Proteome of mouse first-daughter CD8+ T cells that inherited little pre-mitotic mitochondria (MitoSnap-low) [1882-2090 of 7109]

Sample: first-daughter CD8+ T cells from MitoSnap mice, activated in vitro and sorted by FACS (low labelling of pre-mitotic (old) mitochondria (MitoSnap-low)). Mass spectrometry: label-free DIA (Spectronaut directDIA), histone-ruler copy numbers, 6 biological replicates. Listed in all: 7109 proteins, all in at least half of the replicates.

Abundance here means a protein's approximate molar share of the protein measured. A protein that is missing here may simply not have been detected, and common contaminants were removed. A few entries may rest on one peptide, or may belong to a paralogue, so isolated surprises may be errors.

• HIG1 domain family member 1A, mitochondrial (Higd1a) [Q9JLR9]: 32 ppm
• tRNA (adenine(58)-N(1))-methyltransferase non-catalytic subunit TRM6 (Trmt6) [Q8CE96]: 32 ppm
• Protein DDI1 homolog 2 (Ddi2) [A2ADY9]: 32 ppm
• CUGBP Elav-like family member 1 (Celf1) [P28659]: 32 ppm
• Inositol monophosphatase 2 (Impa2) [Q91UZ5]: 32 ppm
• DNA-directed RNA polymerase I subunit RPA34 (Polr1g) [Q76KJ5]: 32 ppm
• DnaJ homolog subfamily C member 15 (Dnajc15) [Q78YY6]: 32 ppm
• NADH dehydrogenase [ubiquinone] 1 beta subcomplex subunit 9 (Ndufb9) [Q9CQJ8]: 32 ppm
• Large ribosomal subunit protein mL50 (Mrpl50) [Q8VDT9]: 32 ppm
• NADH dehydrogenase [ubiquinone] 1 beta subcomplex subunit 6 (Ndufb6) [Q3UIU2]: 32 ppm
• Ras-related protein Rab-35 (Rab35) [Q6PHN9]: 32 ppm
• Pre-mRNA-splicing factor ISY1 homolog (Isy1) [Q69ZQ2]: 32 ppm
• BOS complex subunit NCLN (Ncln) [Q8VCM8]: 32 ppm
• Junction plakoglobin (Jup) [Q02257]: 32 ppm
• La-related protein 4 (Larp4) [Q8BWW4]: 32 ppm
• GA-binding protein alpha chain (Gabpa) [Q00422]: 32 ppm
• ATP-dependent Clp protease proteolytic subunit, mitochondrial (Clpp) [O88696]: 32 ppm
• Muscleblind-like protein 1 (Mbnl1) [Q9JKP5]: 32 ppm
• Cell division cycle and apoptosis regulator protein 1 (Ccar1) [Q8CH18]: 32 ppm
• Zinc finger Ran-binding domain-containing protein 2 (Zranb2) [Q9R020]: 32 ppm
• N-terminal Xaa-Pro-Lys N-methyltransferase 1 (Ntmt1) [Q8R2U4]: 32 ppm
• RNA polymerase II subunit A C-terminal domain phosphatase (Ctdp1) [Q7TSG2]: 32 ppm
• Transcriptional repressor protein YY1 (Yy1) [Q00899]: 32 ppm
• N-acylneuraminate cytidylyltransferase (Cmas) [Q99KK2]: 32 ppm
• Mortality factor 4-like protein 1 (Morf4l1) [P60762]: 32 ppm
• Ubiquitin-conjugating enzyme E2 variant 2 (Ube2v2) [Q9D2M8]: 32 ppm
• Scaffold attachment factor B2 (Safb2) [Q80YR5]: 32 ppm
• Ubiquitin-like modifier-activating enzyme 6 (Uba6) [Q8C7R4]: 32 ppm
• Protein Abitram (Abitram) [Q80ZQ9]: 32 ppm
• Nucleolar complex protein 2 homolog (Noc2l) [Q9WV70]: 32 ppm
• T-cell surface glycoprotein CD8 alpha chain (Cd8a) [P01731]: 32 ppm
• NADH dehydrogenase [ubiquinone] 1 alpha subcomplex subunit 5 (Ndufa5) [Q9CPP6]: 32 ppm
• Tubulin gamma-1 chain (Tubg1) [P83887]: 32 ppm
• Mitochondrial-processing peptidase subunit beta (Pmpcb) [Q9CXT8]: 32 ppm
• RNA exonuclease 4 (Rexo4) [Q6PAQ4]: 32 ppm
• Ras-related protein Rab-11B (Rab11b) [P46638]: 32 ppm
• Monocarboxylate transporter 1 (Slc16a1) [P53986]: 32 ppm
• Arfaptin-1 (Arfip1) [G5E8V9]: 31 ppm
• Nuclear receptor coactivator 5 (Ncoa5) [Q91W39]: 31 ppm
• Cleavage and polyadenylation specificity factor subunit 1 (Cpsf1) [Q9EPU4]: 31 ppm
• Inositol 1,4,5-trisphosphate-gated calcium channel ITPR1 (Itpr1) [P11881]: 31 ppm
• Crooked neck-like protein 1 (Crnkl1) [P63154]: 31 ppm
• Calpastatin (Cast) [P51125]: 31 ppm
• Condensin complex subunit 2 (Ncaph) [Q8C156]: 31 ppm
• SWI/SNF-related matrix-associated actin-dependent regulator of chromatin subfamily B member 1 (Smarcb1) [Q9Z0H3]: 31 ppm
• TBC1 domain family member 15 (Tbc1d15) [Q9CXF4]: 31 ppm
• Methyl-CpG-binding domain protein 2 (Mbd2) [Q9Z2E1]: 31 ppm
• MMS19 nucleotide excision repair protein homolog (Mms19) [Q9D071]: 31 ppm
• Mapk-regulated corepressor-interacting protein 1 (Mcrip1) [Q3UGS4]: 31 ppm
• NADH dehydrogenase [ubiquinone] iron-sulfur protein 8, mitochondrial (Ndufs8) [Q8K3J1]: 31 ppm
• Nucleolysin TIAR (Tial1) [P70318]: 31 ppm
• Protein LSM14 homolog A (Lsm14a) [Q8K2F8]: 31 ppm
• Vesicle-associated membrane protein 8 (Vamp8) [O70404]: 31 ppm
• La-related protein 7 (Larp7) [Q05CL8]: 31 ppm
• RWD domain-containing protein 1 (Rwdd1) [Q9CQK7]: 31 ppm
• GTP-binding protein Rheb (Rheb) [Q921J2]: 31 ppm
• Selenoprotein F (Selenof) [Q9ERR7]: 31 ppm
• WD repeat and HMG-box DNA-binding protein 1 (Wdhd1) [P59328]: 31 ppm
• CCAAT/enhancer-binding protein zeta (Cebpz) [P53569]: 31 ppm
• DCN1-like protein 1 (Dcun1d1) [Q9QZ73]: 31 ppm
• Ubiquitin-like protein ISG15 (Isg15) [Q64339]: 31 ppm
• BOS complex subunit NOMO1 (Nomo1) [Q6GQT9]: 31 ppm
• Dual specificity mitogen-activated protein kinase kinase 3 (Map2k3) [O09110]: 31 ppm
• C-terminal-binding protein 1 (Ctbp1) [O88712]: 31 ppm
• Large ribosomal subunit protein bL17m (Mrpl17) [Q9D8P4]: 31 ppm
• Ubiquitin-like-conjugating enzyme ATG3 (Atg3) [Q9CPX6]: 31 ppm
• ER membrane protein complex subunit 3 (Emc3) [Q99KI3]: 31 ppm
• CDK-activating kinase assembly factor MAT1 (Mnat1) [P51949]: 31 ppm
• Protein NDRG2 (Ndrg2) [Q9QYG0]: 31 ppm
• Glycylpeptide N-tetradecanoyltransferase 2 (Nmt2) [O70311]: 31 ppm
• Mitochondrial import inner membrane translocase subunit Tim23 (Timm23) [Q9WTQ8]: 31 ppm
• MAP kinase-activated protein kinase 3 (Mapkapk3) [Q3UMW7]: 31 ppm
• Bis(5'-nucleosyl)-tetraphosphatase [asymmetrical] (Nudt2) [P56380]: 31 ppm
• Murinoglobulin-1 (Mug1) [P28665]: 31 ppm
• Chaperone Ric-8A (Ric8a) [Q3TIR3]: 31 ppm
• Ribosome biogenesis protein NOP53 (Nop53) [Q8BK35]: 31 ppm
• SAM domain-containing protein SAMSN-1 (Samsn1) [P57725]: 30 ppm
• Small ribosomal subunit protein mS27 (Mrps27) [Q8BK72]: 30 ppm
• Histone chaperone ASF1A (Asf1a) [Q9CQE6]: 30 ppm
• Syntaxin-binding protein 2 (Stxbp2) [Q64324]: 30 ppm
• Kelch domain-containing protein 4 (Klhdc4) [Q921I2]: 30 ppm
• Coiled-coil domain-containing protein 88B (Ccdc88b) [Q4QRL3]: 30 ppm
• T-cell-specific surface glycoprotein CD28 (Cd28) [P31041]: 30 ppm
• Large ribosomal subunit protein mL41 (Mrpl41) [Q9CQN7]: 30 ppm
• DNA-directed RNA polymerase II subunit RPB4 (Polr2d) [Q9D7M8]: 30 ppm
• Branched-chain-amino-acid aminotransferase, mitochondrial (Bcat2) [O35855]: 30 ppm
• Serine/arginine repetitive matrix protein 1 (Srrm1) [Q52KI8]: 30 ppm
• DNA repair protein XRCC1 (Xrcc1) [Q60596]: 30 ppm
• NEDD8-activating enzyme E1 catalytic subunit (Uba3) [Q8C878]: 30 ppm
• Cyclin-T1 (Ccnt1) [Q9QWV9]: 30 ppm
• Protein diaphanous homolog 1 (Diaph1) [O08808]: 30 ppm
• RNA polymerase II-associated factor 1 homolog (Paf1) [Q8K2T8]: 30 ppm
• Deoxycytidine kinase (Dck) [P43346]: 30 ppm
• CCR4-NOT transcription complex subunit 9 (Cnot9) [Q9JKY0]: 30 ppm
• U6 snRNA-associated Sm-like protein LSm1 (Lsm1) [Q8VC85]: 30 ppm
• COMM domain-containing protein 2 (Commd2) [Q8BXC6]: 30 ppm
• CAAX prenyl protease 1 homolog (Zmpste24) [Q80W54]: 30 ppm
• AMP deaminase 2 (Ampd2) [Q9DBT5]: 30 ppm
• CD82 antigen (Cd82) [P40237]: 30 ppm
• Ras association domain-containing protein 2 (Rassf2) [Q8BMS9]: 30 ppm
• [F-actin]-monooxygenase MICAL1 (Mical1) [Q8VDP3]: 30 ppm
• PDZ and LIM domain protein 2 (Pdlim2) [Q8R1G6]: 30 ppm
• RNA-binding protein 38 (Rbm38) [Q62176]: 30 ppm
• N-alpha-acetyltransferase 40 (Naa40) [Q8VE10]: 30 ppm
• Serine/threonine-protein kinase 24 (Stk24) [Q99KH8]: 30 ppm
• Protein PML (Pml) [Q60953]: 30 ppm
• Centrin-2 (Cetn2) [Q9R1K9]: 30 ppm
• PIH1 domain-containing protein 1 (Pih1d1) [Q9CQJ2]: 30 ppm
• Sequestosome-1 (Sqstm1) [Q64337]: 30 ppm
• Ubiquitin carboxyl-terminal hydrolase 15 (Usp15) [Q8R5H1]: 30 ppm
• Protein Dr1 (Dr1) [Q91WV0]: 30 ppm
• Pro-interleukin-16 (Il16) [O54824]: 30 ppm
• Stromal membrane-associated protein 2 (Smap2) [Q7TN29]: 30 ppm
• Protein NipSnap homolog 1 (Nipsnap1) [O55125]: 30 ppm
• Geranylgeranyl transferase type-2 subunit alpha (Rabggta) [Q9JHK4]: 30 ppm
• Mitochondrial import receptor subunit TOM22 homolog (Tomm22) [Q9CPQ3]: 30 ppm
• A-kinase anchor protein 8 (Akap8) [Q9DBR0]: 30 ppm
• 60S ribosomal export protein NMD3 (Nmd3) [Q99L48]: 30 ppm
• Large ribosomal subunit protein uL22m (Mrpl22) [Q8BU88]: 30 ppm
• Clathrin interactor 1 (Clint1) [Q99KN9]: 30 ppm
• Cell cycle and apoptosis regulator protein 2 (Ccar2) [Q8VDP4]: 30 ppm
• Adaptin ear-binding coat-associated protein 2 (Necap2) [Q9D1J1]: 30 ppm
• Cyclin-dependent kinase 4 (Cdk4) [P30285]: 30 ppm
• Tapasin-related protein (Tapbpl) [Q8VD31]: 30 ppm
• SUN domain-containing protein 2 (Sun2) [Q8BJS4]: 30 ppm
• Caspase-6 (Casp6) [O08738]: 30 ppm
• NudC domain-containing protein 1 (Nudcd1) [Q6PIP5]: 30 ppm
• Adenylyltransferase and sulfurtransferase MOCS3 (Mocs3) [A2BDX3]: 30 ppm
• F-box-like/WD repeat-containing protein TBL1XR1 (Tbl1xr1) [Q8BHJ5]: 30 ppm
• Cyclin-dependent kinase 7 (Cdk7) [Q03147]: 30 ppm
• SEC23-interacting protein (Sec23ip) [Q6NZC7]: 30 ppm
• Probable U3 small nucleolar RNA-associated protein 11 (Utp11) [Q9CZJ1]: 30 ppm
• Metastasis-associated protein MTA1 (Mta1) [Q8K4B0]: 29 ppm
• tRNA-specific adenosine deaminase 2 (Adat2) [Q6P6J0]: 29 ppm
• NADH dehydrogenase [ubiquinone] 1 beta subcomplex subunit 7 (Ndufb7) [Q9CR61]: 29 ppm
• Zinc finger protein Aiolos (Ikzf3) [O08900]: 29 ppm
• NEDD8-activating enzyme E1 regulatory subunit (Nae1) [Q8VBW6]: 29 ppm
• Vacuolar ATPase assembly integral membrane protein Vma21 (Vma21) [Q78T54]: 29 ppm
• Nuclear pore complex protein Nup214 (Nup214) [Q80U93]: 29 ppm
• Calcium/calmodulin-dependent protein kinase type IV (Camk4) [P08414]: 29 ppm
• YTH domain-containing family protein 3 (Ythdf3) [Q8BYK6]: 29 ppm
• Acetyl-CoA carboxylase 1 (Acaca) [Q5SWU9]: 29 ppm
• Coiled-coil domain-containing protein 86 (Ccdc86) [Q9JJ89]: 29 ppm
• Zinc finger protein ubi-d4 (Dpf2) [Q61103]: 29 ppm
• Cathepsin B (Ctsb) [P10605]: 29 ppm
• Cullin-1 (Cul1) [Q9WTX6]: 29 ppm
• Peroxisomal membrane protein 11B (Pex11b) [Q9Z210]: 29 ppm
• Sarcoplasmic/endoplasmic reticulum calcium ATPase regulator ARLN (Arln) [Q99M08]: 29 ppm
• Adenosine deaminase (Ada) [P03958]: 29 ppm
• DNA (cytosine-5)-methyltransferase 3A (Dnmt3a) [O88508]: 29 ppm
• tRNA-dihydrouridine(47) synthase [NAD(P)(+)]-like (Dus3l) [Q91XI1]: 29 ppm
• T-cell differentiation antigen CD6 (Cd6) [Q61003]: 29 ppm
• Glycerol-3-phosphate dehydrogenase 1-like protein (Gpd1l) [Q3ULJ0]: 29 ppm
• RNA-binding protein 42 (Rbm42) [Q91V81]: 29 ppm
• DNA-directed RNA polymerase II subunit RPB9 (Polr2i) [P60898]: 29 ppm
• RNA helicase aquarius (Aqr) [Q8CFQ3]: 29 ppm
• Electrogenic aspartate/glutamate antiporter SLC25A13, mitochondrial (Slc25a13) [Q9QXX4]: 29 ppm
• Nucleolar complex protein 3 homolog (Noc3l) [Q8VI84]: 29 ppm
• Synaptogyrin-2 (Syngr2) [O55101]: 29 ppm
• Guanylate kinase (Guk1) [Q64520]: 29 ppm
• Mitochondrial import inner membrane translocase subunit Tim8 A (Timm8a1) [Q9WVA2]: 29 ppm
• 2-iminobutanoate/2-iminopropanoate deaminase (Rida) [P52760]: 29 ppm
• Ubiquitin-like protein 7 (Ubl7) [Q91W67]: 29 ppm
• Protein-lysine N-trimethyltransferase SMYD5 (Smyd5) [Q3TYX3]: 29 ppm
• Mitochondrial proton/calcium exchanger protein (Letm1) [Q9Z2I0]: 29 ppm
• CCR4-NOT transcription complex subunit 1 (Cnot1) [Q6ZQ08]: 29 ppm
• Mannose-P-dolichol utilization defect 1 protein (Mpdu1) [Q9R0Q9]: 29 ppm
• Myeloid cell nuclear differentiation antigen-like protein (Mndal) [D0QMC3]: 29 ppm
• THO complex subunit 1 (Thoc1) [Q8R3N6]: 29 ppm
• NADH dehydrogenase [ubiquinone] 1 alpha subcomplex subunit 11 (Ndufa11) [Q9D8B4]: 29 ppm
• DNA-directed RNA polymerase II subunit RPB1 (Polr2a) [P08775]: 29 ppm
• Pre-mRNA-splicing factor 38A (Prpf38a) [Q4FK66]: 29 ppm
• Nardilysin (Nrdc) [Q8BHG1]: 29 ppm
• Methylthioribulose-1-phosphate dehydratase (Apip) [Q9WVQ5]: 29 ppm
• Phosphopentomutase (Pgm2) [Q7TSV4]: 28 ppm
• Cilia- and flagella-associated protein 20 (Cfap20) [Q8BTU1]: 28 ppm
• Interferon-inducible GTPase 1 (Iigp1) [Q9QZ85]: 28 ppm
• Large ribosomal subunit protein mL39 (Mrpl39) [Q9JKF7]: 28 ppm
• Alkyldihydroxyacetonephosphate synthase, peroxisomal (Agps) [Q8C0I1]: 28 ppm
• Striatin (Strn) [O55106]: 28 ppm
• ADP-ribosylation factor-like protein 2 (Arl2) [Q9D0J4]: 28 ppm
• AP-2 complex subunit sigma (Ap2s1) [P62743]: 28 ppm
• WD repeat-containing protein 48 (Wdr48) [Q8BH57]: 28 ppm
• Thiamine-triphosphatase (Thtpa) [Q8JZL3]: 28 ppm
• Histone-arginine methyltransferase CARM1 (Carm1) [Q9WVG6]: 28 ppm
• NADH dehydrogenase [ubiquinone] 1 beta subcomplex subunit 4 (Ndufb4) [Q9CQC7]: 28 ppm
• GTPase IMAP family member 5 (Gimap5) [Q8BWF2]: 28 ppm
• Large ribosomal subunit protein mL49 (Mrpl49) [Q9CQ40]: 28 ppm
• Serine/threonine-protein phosphatase 6 regulatory subunit 3 (Ppp6r3) [Q922D4]: 28 ppm
• Solute carrier family 2, facilitated glucose transporter member 1 (Slc2a1) [P17809]: 28 ppm
• DNA-directed RNA polymerase I subunit RPA49 (Polr1e) [Q8K202]: 28 ppm
• Protein FAM3C (Fam3c) [Q91VU0]: 28 ppm
• Transcription elongation factor SPT4-A (Supt4h1a/Supt4h1b) [P63271]: 28 ppm
• PAT complex subunit CCDC47 (Ccdc47) [Q9D024]: 28 ppm
• Deoxyhypusine synthase (Dhps) [Q3TXU5]: 28 ppm
• Fas apoptotic inhibitory molecule 1 (Faim) [Q9WUD8]: 28 ppm
• Pre-mRNA-processing factor 17 (Cdc40) [Q9DC48]: 28 ppm
• 5'-deoxynucleotidase HDDC2 (Hddc2) [Q3SXD3]: 28 ppm
• V-type proton ATPase 16 kDa proteolipid subunit c (Atp6v0c) [P63082]: 28 ppm
• Nucleolar GTP-binding protein 2 (Gnl2) [Q99LH1]: 28 ppm
• Cytochrome c oxidase subunit 7C, mitochondrial (Cox7c) [P17665]: 28 ppm
• Protein PRRC2C (Prrc2c) [Q3TLH4]: 28 ppm
• Outer mitochondrial transmembrane helix translocase (Atad1) [Q9D5T0]: 28 ppm
• Glutaredoxin-1 (Glrx) [Q9QUH0]: 28 ppm
• General transcription factor IIE subunit 1 (Gtf2e1) [Q9D0D5]: 28 ppm
• Thioredoxin domain-containing protein 9 (Txndc9) [Q9CQ79]: 28 ppm
• Diphthine methyl ester synthase (Dph5) [Q9CWQ0]: 28 ppm
• Serine/threonine-protein phosphatase 6 regulatory ankyrin repeat subunit B (Ankrd44) [B2RXR6]: 28 ppm
• Serine/threonine-protein phosphatase 2A 65 kDa regulatory subunit A beta isoform (Ppp2r1b) [Q7TNP2]: 28 ppm